# Gallus gallus PPT1 Palmitoyl-protein hydrolase 1 [F1NYK1]

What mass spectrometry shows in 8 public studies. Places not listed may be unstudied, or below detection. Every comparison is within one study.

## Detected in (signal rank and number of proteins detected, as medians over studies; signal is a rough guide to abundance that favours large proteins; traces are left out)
• brain  no. 1200 of 6300 (1 study)
• liver  no. 1600 of 5300 (1 study)
• chondrogenic micromass culture  no. 1800 of 5900 (1 study)
• DT40 cells  no. 2300 of 5100 (2 studies, 1700 to 2800)
• midbrain  no. 2500 of 5800 (1 study)
• bursa of Fabricius (Gallus gallus with Reticuloendotheliosis virus)  no. 2600 of 5600 (1 study)

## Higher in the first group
• day 15 vs day 1 of chondrogenic culture — chondrogenic micromass cultures from chicken embryonic limb bud chondroprogenitor cells — 6.9× (n=3)
• day 6 vs day 1 of chondrogenic culture — chondrogenic micromass cultures from chicken embryonic limb bud chondroprogenitor cells — 4.2× (n=3)

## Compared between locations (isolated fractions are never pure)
• migrasomes (collagen) vs cell body — Gallus gallus embryo cells — 2.3× higher (n=3)
• migrasomes (trypsin) vs cell body — Gallus gallus embryo cells — 2.4× higher (n=2)